Kryptolebias marmoratus XP_017261229.1 (zona pellucida sperm-binding protein 3-like)

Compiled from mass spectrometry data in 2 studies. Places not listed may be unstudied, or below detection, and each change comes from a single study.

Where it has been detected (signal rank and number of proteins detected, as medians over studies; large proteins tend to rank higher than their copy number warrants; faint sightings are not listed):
- gonad [#4 of 370 (1 study)]
- liver [#84 of 800 (1 study)]
- brain [#400 of 810 (1 study)]
- forebrain [#700 of 1200 (1 study)]